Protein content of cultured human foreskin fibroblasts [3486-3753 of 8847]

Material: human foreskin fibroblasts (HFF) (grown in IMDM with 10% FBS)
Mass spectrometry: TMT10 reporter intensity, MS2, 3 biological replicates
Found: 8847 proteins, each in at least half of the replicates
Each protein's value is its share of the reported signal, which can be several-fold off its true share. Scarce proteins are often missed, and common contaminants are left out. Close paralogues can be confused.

3486. PCNT, Pericentrin | 64 ppm
3487. GTF2E2, Transcription initiation factor IIE subunit beta | 64 ppm
3488. CIAO1, Probable cytosolic iron-sulfur protein assembly protein CIAO1 | 64 ppm
3489. MIEN1, Migration and invasion enhancer 1 | 63 ppm
3490. COL4A2, Collagen alpha-2(IV) chain | 63 ppm
3491. MRPS18A, Large ribosomal subunit protein mL66 | 63 ppm
3492. NOM1, Nucleolar MIF4G domain-containing protein 1 | 63 ppm
3493. GTF3C3, General transcription factor 3C polypeptide 3 | 63 ppm
3494. SMARCA2, SWI/SNF-related matrix-associated actin-dependent regulator of chromatin subfamily A member 2 | 63 ppm
3495. ERCC2, General transcription and DNA repair factor IIH helicase subunit XPD | 63 ppm
3496. NDUFC2/NDUFC2-KCTD14, NADH dehydrogenase [ubiquinone] 1 subunit C2 | 63 ppm
3497. HDAC7, Histone deacetylase 7 | 63 ppm
3498. IPO8, Importin-8 | 63 ppm
3499. ARIH1, E3 ubiquitin-protein ligase ARIH1 | 63 ppm
3500. LAMP1, Lysosome-associated membrane glycoprotein 1 | 63 ppm
3501. POLR3B, DNA-directed RNA polymerase III subunit RPC2 | 63 ppm
3502. ATP5IF1, ATPase inhibitor, mitochondrial | 63 ppm
3503. UBE2C, Ubiquitin-conjugating enzyme E2 C | 63 ppm
3504. AGAP3, Arf-GAP with GTPase, ANK repeat and PH domain-containing protein 3 | 63 ppm
3505. INTS7, Integrator complex subunit 7 | 63 ppm
3506. LYN, Tyrosine-protein kinase Lyn | 63 ppm
3507. TAX1BP3, Tax1-binding protein 3 | 63 ppm
3508. C6orf132, Uncharacterized protein C6orf132 | 63 ppm
3509. MRPS15, Small ribosomal subunit protein uS15m | 63 ppm
3510. MRPS18B, Small ribosomal subunit protein mS40 | 63 ppm
3511. ESRP1, Epithelial splicing regulatory protein 1 | 63 ppm
3512. WASHC3, WASH complex subunit 3 | 63 ppm
3513. RIMKLB, Beta-citrylglutamate synthase B | 63 ppm
3514. GSDME, Gasdermin-E | 63 ppm
3515. IGSF3, Immunoglobulin superfamily member 3 | 63 ppm
3516. ABHD12, Lysophosphatidylserine lipase ABHD12 | 63 ppm
3517. TRAPPC5, Trafficking protein particle complex subunit 5 | 63 ppm
3518. HECTD3, E3 ubiquitin-protein ligase HECTD3 | 63 ppm
3519. TTC38, Tetratricopeptide repeat protein 38 | 63 ppm
3520. GPR108, Protein GPR108 | 63 ppm
3521. WBP2, WW domain-binding protein 2 | 63 ppm
3522. WNK3, Serine/threonine-protein kinase WNK3 | 63 ppm
3523. EIF4ENIF1, Eukaryotic translation initiation factor 4E transporter | 63 ppm
3524. PHLDA3, Pleckstrin homology-like domain family A member 3 | 63 ppm
3525. UAP1L1, UDP-N-acetylhexosamine pyrophosphorylase-like protein 1 | 63 ppm
3526. TXNL4A, Thioredoxin-like protein 4A | 63 ppm
3527. FAM193A, Protein FAM193A | 63 ppm
3528. DBT, Lipoamide acyltransferase component of branched-chain alpha-keto acid dehydrogenase complex, mitochondrial | 63 ppm
3529. AKAP11, A-kinase anchor protein 11 | 63 ppm
3530. TNFRSF11B, Tumor necrosis factor receptor superfamily member 11B | 63 ppm
3531. VPS35L, VPS35 endosomal protein-sorting factor-like | 63 ppm
3532. IRF2BP2, Interferon regulatory factor 2-binding protein 2 | 63 ppm
3533. CLNS1A, Methylosome subunit pICln | 63 ppm
3534. CTHRC1, Collagen triple helix repeat-containing protein 1 | 63 ppm
3535. INTS4, Integrator complex subunit 4 | 63 ppm
3536. TNIK, TRAF2 and NCK-interacting protein kinase | 63 ppm
3537. LUC7L, Putative RNA-binding protein Luc7-like 1 | 63 ppm
3538. NDUFB4, NADH dehydrogenase [ubiquinone] 1 beta subcomplex subunit 4 | 63 ppm
3539. MAD2L1, Mitotic spindle assembly checkpoint protein MAD2A | 63 ppm
3540. TMEM165, Putative divalent cation/proton antiporter TMEM165 | 63 ppm
3541. SLU7, Pre-mRNA-splicing factor SLU7 | 63 ppm
3542. LZIC, Protein LZIC | 63 ppm
3543. CCZ1/CCZ1B, Vacuolar fusion protein CCZ1 homolog | 63 ppm
3544. YEATS2, YEATS domain-containing protein 2 | 62 ppm
3545. CD276, CD276 antigen | 62 ppm
3546. MIF, Macrophage migration inhibitory factor | 62 ppm
3547. HARS2, Histidine--tRNA ligase, mitochondrial | 62 ppm
3548. HACD3, Very-long-chain (3R)-3-hydroxyacyl-CoA dehydratase 3 | 62 ppm
3549. MARCKSL1, MARCKS-related protein | 62 ppm
3550. EXD2, Exonuclease 3'-5' domain-containing protein 2 | 62 ppm
3551. NOP16, Nucleolar protein 16 | 62 ppm
3552. NRBF2, Nuclear receptor-binding factor 2 | 62 ppm
3553. DYRK1A, Dual specificity tyrosine-phosphorylation-regulated kinase 1A | 62 ppm
3554. NSD3, Histone-lysine N-methyltransferase NSD3 | 62 ppm
3555. M0QYT0, RRM domain-containing protein | 62 ppm
3556. RRAGA/RRAGB, Ras-related GTP-binding protein A | 62 ppm
3557. TRAFD1, TRAF-type zinc finger domain-containing protein 1 | 62 ppm
3558. PPP1R8, Nuclear inhibitor of protein phosphatase 1 | 62 ppm
3559. FIS1, Mitochondrial fission 1 protein | 62 ppm
3560. TUT4, Terminal uridylyltransferase 4 | 62 ppm
3561. RAB5B, Ras-related protein Rab-5B | 62 ppm
3562. CXCL12, Stromal cell-derived factor 1 | 62 ppm
3563. POM121C, Nuclear envelope pore membrane protein POM 121C | 62 ppm
3564. SF3B6, Splicing factor 3B subunit 6 | 62 ppm
3565. SCAF1, Splicing factor, arginine/serine-rich 19 | 62 ppm
3566. ITGB3, Integrin beta-3 | 62 ppm
3567. UFM1, Ubiquitin-fold modifier 1 | 62 ppm
3568. TENT4B, Terminal nucleotidyltransferase 4B | 62 ppm
3569. ISY1, Pre-mRNA-splicing factor ISY1 homolog | 62 ppm
3570. PHLDA1, Pleckstrin homology-like domain family A member 1 | 62 ppm
3571. SPC24, Kinetochore protein Spc24 | 62 ppm
3572. SLIT3, Slit homolog 3 protein | 62 ppm
3573. COA3, Cytochrome c oxidase assembly factor 3 homolog, mitochondrial | 62 ppm
3574. BRK1, Protein BRICK1 | 62 ppm
3575. WWC3, Protein WWC3 | 62 ppm
3576. INCENP, Inner centromere protein | 62 ppm
3577. WNT5A, Protein Wnt-5a | 62 ppm
3578. TTF2, Transcription termination factor 2 | 62 ppm
3579. NCK1, SH2/SH3 adapter protein NCK1 | 62 ppm
3580. CCNA2, Cyclin-A2 | 62 ppm
3581. ASAP2, Arf-GAP with SH3 domain, ANK repeat and PH domain-containing protein 2 | 62 ppm
3582. OXA1L, Mitochondrial inner membrane protein OXA1L | 61 ppm
3583. HPS6, BLOC-2 complex member HPS6 | 61 ppm
3584. MGST3, Glutathione S-transferase 3, mitochondrial | 61 ppm
3585. FAM91A1, Protein FAM91A1 | 61 ppm
3586. RND3, Rho-related GTP-binding protein RhoE | 61 ppm
3587. PRPSAP2, Phosphoribosyl pyrophosphate synthase-associated protein 2 | 61 ppm
3588. BSDC1, BSD domain-containing protein 1 | 61 ppm
3589. STXBP5, Syntaxin-binding protein 5 | 61 ppm
3590. PRPF38B, Pre-mRNA-splicing factor 38B | 61 ppm
3591. TOR1A, Torsin-1A | 61 ppm
3592. MECR, Enoyl-[acyl-carrier-protein] reductase, mitochondrial | 61 ppm
3593. PRTG, Protogenin | 61 ppm
3594. TTN, Titin | 61 ppm
3595. DCAF1, DDB1- and CUL4-associated factor 1 | 61 ppm
3596. HIF1AN, Hypoxia-inducible factor 1-alpha inhibitor | 61 ppm
3597. CEP97, Centrosomal protein of 97 kDa | 61 ppm
3598. IRAK4, Interleukin-1 receptor-associated kinase 4 | 61 ppm
3599. GTPBP10, GTP-binding protein 10 | 61 ppm
3600. UBR2, E3 ubiquitin-protein ligase UBR2 | 61 ppm
3601. IVNS1ABP, Influenza virus NS1A-binding protein | 61 ppm
3602. CGAS, Cyclic GMP-AMP synthase | 61 ppm
3603. CCDC25, Coiled-coil domain-containing protein 25 | 61 ppm
3604. ASPSCR1, Tether containing UBX domain for GLUT4 | 61 ppm
3605. DYNLL2, Dynein light chain 2, cytoplasmic | 61 ppm
3606. AHDC1, Transcription factor Gibbin | 61 ppm
3607. BRCC3, Lys-63-specific deubiquitinase BRCC36 | 61 ppm
3608. UBE2L3/UBE2L5, Ubiquitin-conjugating enzyme E2 L3 | 61 ppm
3609. NUSAP1, Nucleolar and spindle-associated protein 1 | 61 ppm
3610. NACA, Nascent polypeptide-associated complex subunit alpha | 61 ppm
3611. PLGRKT, Plasminogen receptor (KT) | 61 ppm
3612. GSE1, Genetic suppressor element 1 | 61 ppm
3613. PRPF39, Pre-mRNA-processing factor 39 | 61 ppm
3614. RAB8B, Ras-related protein Rab-8B | 61 ppm
3615. CFAP20, Cilia- and flagella-associated protein 20 | 61 ppm
3616. PTGIS, Prostacyclin synthase | 61 ppm
3617. USP32, Ubiquitin carboxyl-terminal hydrolase 32 | 61 ppm
3618. RGPD3, RanBP2-like and GRIP domain-containing protein 3 | 61 ppm
3619. RAB23, Ras-related protein Rab-23 | 61 ppm
3620. SRP19, Signal recognition particle 19 kDa protein | 61 ppm
3621. CCND1, G1/S-specific cyclin-D1 | 61 ppm
3622. RRP8, Ribosomal RNA-processing protein 8 | 61 ppm
3623. WASF1, Actin-binding protein WASF1 | 61 ppm
3624. PPM1A, Protein phosphatase 1A | 61 ppm
3625. TELO2, Telomere length regulation protein TEL2 homolog | 60 ppm
3626. PCDH1, Protocadherin-1 | 60 ppm
3627. RPA2, Replication protein A 32 kDa subunit | 60 ppm
3628. ARPC1B, Actin-related protein 2/3 complex subunit 1B | 60 ppm
3629. GRWD1, Glutamate-rich WD repeat-containing protein 1 | 60 ppm
3630. AIFM2, Ferroptosis suppressor protein 1 | 60 ppm
3631. TMEM109, Voltage-gated monoatomic cation channel TMEM109 | 60 ppm
3632. PNISR, Arginine/serine-rich protein PNISR | 60 ppm
3633. CEP43, Centrosomal protein 43 | 60 ppm
3634. CUL7, Cullin-7 | 60 ppm
3635. HEATR5B, HEAT repeat-containing protein 5B | 60 ppm
3636. NDUFB9, NADH dehydrogenase [ubiquinone] 1 beta subcomplex subunit 9 | 60 ppm
3637. BAIAP2L1, BAR/IMD domain-containing adapter protein 2-like 1 | 60 ppm
3638. GAR1, H/ACA ribonucleoprotein complex subunit 1 | 60 ppm
3639. HSF1, Heat shock factor protein 1 | 60 ppm
3640. SMARCAL1, SWI/SNF-related matrix-associated actin-dependent regulator of chromatin subfamily A-like protein 1 | 60 ppm
3641. SLC39A7, Zinc transporter SLC39A7 | 60 ppm
3642. FIBP, Acidic fibroblast growth factor intracellular-binding protein | 60 ppm
3643. STRN4, Striatin-4 | 60 ppm
3644. LIN7C, Protein lin-7 homolog C | 60 ppm
3645. AFAP1L2, Actin filament-associated protein 1-like 2 | 60 ppm
3646. SLC16A1, Monocarboxylate transporter 1 | 60 ppm
3647. ATE1, Arginyl-tRNA--protein transferase 1 | 60 ppm
3648. COG8, Conserved oligomeric Golgi complex subunit 8 | 60 ppm
3649. EFR3A, Protein EFR3 homolog A | 60 ppm
3650. NQO2, Ribosyldihydronicotinamide dehydrogenase [quinone] | 60 ppm
3651. SUMO2, Small ubiquitin-related modifier 2 | 60 ppm
3652. GNPAT, Dihydroxyacetone phosphate acyltransferase | 60 ppm
3653. DECR2, Peroxisomal 2,4-dienoyl-CoA reductase [(3E)-enoyl-CoA-producing] | 60 ppm
3654. ALPL, Alkaline phosphatase, tissue-nonspecific isozyme | 60 ppm
3655. RMND1, Required for meiotic nuclear division protein 1 homolog | 60 ppm
3656. GCLC, Glutamate--cysteine ligase catalytic subunit | 60 ppm
3657. RBM47, RNA-binding protein 47 | 60 ppm
3658. HPS3, BLOC-2 complex member HPS3 | 60 ppm
3659. RTN3, Reticulon-3 | 59 ppm
3660. RAD54L2, Helicase ARIP4 | 59 ppm
3661. MORF4L2, Mortality factor 4-like protein 2 | 59 ppm
3662. CDC123, Translation initiation factor eIF2 assembly protein | 59 ppm
3663. COMMD4, COMM domain-containing protein 4 | 59 ppm
3664. ITPR2, Inositol 1,4,5-trisphosphate-gated calcium channel ITPR2 | 59 ppm
3665. ZNF330, Zinc finger protein 330 | 59 ppm
3666. CETN2, Centrin-2 | 59 ppm
3667. TYMS, Thymidylate synthase | 59 ppm
3668. PEG10, Retrotransposon-derived protein PEG10 | 59 ppm
3669. PPP2R5E, Serine/threonine-protein phosphatase 2A 56 kDa regulatory subunit epsilon isoform | 59 ppm
3670. RPS19BP1, Active regulator of SIRT1 | 59 ppm
3671. B3GAT3, Galactosylgalactosylxylosylprotein 3-beta-glucuronosyltransferase 3 | 59 ppm
3672. OFD1, Centriole and centriolar satellite protein OFD1 | 59 ppm
3673. FAM83H, Protein FAM83H | 59 ppm
3674. HYPK, Huntingtin-interacting protein K | 59 ppm
3675. CTCF, Transcriptional repressor CTCF | 59 ppm
3676. LSM6, U6 snRNA-associated Sm-like protein LSm6 | 59 ppm
3677. CHTF18, Chromosome transmission fidelity protein 18 homolog | 59 ppm
3678. CASC3, Protein CASC3 | 59 ppm
3679. ZNF106, Zinc finger protein 106 | 59 ppm
3680. DRAP1, Dr1-associated corepressor | 59 ppm
3681. BAZ2A, Bromodomain adjacent to zinc finger domain protein 2A | 59 ppm
3682. MAN2B1, Lysosomal alpha-mannosidase | 59 ppm
3683. TTYH3, Protein tweety homolog 3 | 59 ppm
3684. EMC2, ER membrane protein complex subunit 2 | 59 ppm
3685. ENPP1, Ectonucleotide pyrophosphatase/phosphodiesterase family member 1 | 59 ppm
3686. LTBP2, Latent-transforming growth factor beta-binding protein 2 | 59 ppm
3687. DPYSL4, Dihydropyrimidinase-related protein 4 | 59 ppm
3688. NOC4L, Nucleolar complex protein 4 homolog | 59 ppm
3689. CBX3, Chromobox protein homolog 3 | 59 ppm
3690. TBL1X, F-box-like/WD repeat-containing protein TBL1X | 59 ppm
3691. RIPK2, Receptor-interacting serine/threonine-protein kinase 2 | 59 ppm
3692. SPG21, Maspardin | 59 ppm
3693. TANC1, Protein TANC1 | 59 ppm
3694. NSRP1, Nuclear speckle splicing regulatory protein 1 | 59 ppm
3695. ALMS1, Centrosome-associated protein ALMS1 | 59 ppm
3696. PPT1, Palmitoyl-protein thioesterase 1 | 59 ppm
3697. ECM1, Extracellular matrix protein 1 | 59 ppm
3698. ROBO1, Roundabout homolog 1 | 59 ppm
3699. ZNF609, Zinc finger protein 609 | 58 ppm
3700. PARG, Poly(ADP-ribose) glycohydrolase | 58 ppm
3701. KIF3B, Kinesin-like protein KIF3B | 58 ppm
3702. HSPB7, Heat shock protein beta-7 | 58 ppm
3703. PPP1R35, Protein phosphatase 1 regulatory subunit 35 | 58 ppm
3704. CDC42EP3, Cdc42 effector protein 3 | 58 ppm
3705. PON2, Serum paraoxonase/arylesterase 2 | 58 ppm
3706. ZRSR2, U2 small nuclear ribonucleoprotein auxiliary factor 35 kDa subunit-related protein 2 | 58 ppm
3707. VPS26B, Vacuolar protein sorting-associated protein 26B | 58 ppm
3708. VRTN, Vertnin | 58 ppm
3709. NFYC, Nuclear transcription factor Y subunit gamma | 58 ppm
3710. HEATR3, HEAT repeat-containing protein 3 | 58 ppm
3711. TNFAIP2, Tumor necrosis factor alpha-induced protein 2 | 58 ppm
3712. MRPS9, Small ribosomal subunit protein uS9m | 58 ppm
3713. FECH, Ferrochelatase, mitochondrial | 58 ppm
3714. TOX4, TOX high mobility group box family member 4 | 58 ppm
3715. SIRT2, NAD-dependent protein deacetylase sirtuin-2 | 58 ppm
3716. MRPS23, Small ribosomal subunit protein mS23 | 58 ppm
3717. TBC1D1, TBC1 domain family member 1 | 58 ppm
3718. LRRC57, Leucine-rich repeat-containing protein 57 | 58 ppm
3719. TRAPPC6B, Trafficking protein particle complex subunit 6B | 58 ppm
3720. FLT1, Vascular endothelial growth factor receptor 1 | 58 ppm
3721. PDCD6, Programmed cell death protein 6 | 58 ppm
3722. STX8, Syntaxin-8 | 58 ppm
3723. OCIAD2, OCIA domain-containing protein 2 | 58 ppm
3724. PAM, Peptidyl-glycine alpha-amidating monooxygenase | 58 ppm
3725. TRIR, Telomerase RNA component interacting RNase | 58 ppm
3726. CRYL1, Lambda-crystallin homolog | 58 ppm
3727. CHURC1-FNTB, Protein farnesyltransferase subunit beta | 58 ppm
3728. RNF2, E3 ubiquitin-protein ligase RING2 | 58 ppm
3729. TBC1D4, TBC1 domain family member 4 | 58 ppm
3730. MRPL47, Large ribosomal subunit protein uL29m | 58 ppm
3731. SELENON, Selenoprotein N | 58 ppm
3732. ARRB2, Beta-arrestin-2 | 58 ppm
3733. TMEM245, Transmembrane protein 245 | 58 ppm
3734. GOLPH3L, Golgi phosphoprotein 3-like | 58 ppm
3735. MLLT1, Protein ENL | 58 ppm
3736. FLCN, Folliculin | 58 ppm
3737. DNAAF10, Dynein axonemal assembly factor 10 | 58 ppm
3738. TAB2, TGF-beta-activated kinase 1 and MAP3K7-binding protein 2 | 58 ppm
3739. RFX1, MHC class II regulatory factor RFX1 | 58 ppm
3740. HMBS, Porphobilinogen deaminase | 58 ppm
3741. NELFCD, Negative elongation factor C/D | 58 ppm
3742. UBE2G1, Ubiquitin-conjugating enzyme E2 G1 | 58 ppm
3743. WDR6, tRNA (34-2'-O)-methyltransferase regulator WDR6 | 57 ppm
3744. TBX3, T-box transcription factor TBX3 | 57 ppm
3745. COIL, Coilin | 57 ppm
3746. RNF113A, E3 ubiquitin-protein ligase RNF113A | 57 ppm
3747. ARHGEF11, Rho guanine nucleotide exchange factor 11 | 57 ppm
3748. CCDC9, Coiled-coil domain containing 9 | 57 ppm
3749. NFASC, Neurofascin | 57 ppm
3750. SPC25, Kinetochore protein Spc25 | 57 ppm
3751. DIP2A, Disco-interacting protein 2 homolog A | 57 ppm
3752. GPRASP2, G-protein coupled receptor-associated sorting protein 2 | 57 ppm
3753. RAB9A, Ras-related protein Rab-9A | 57 ppm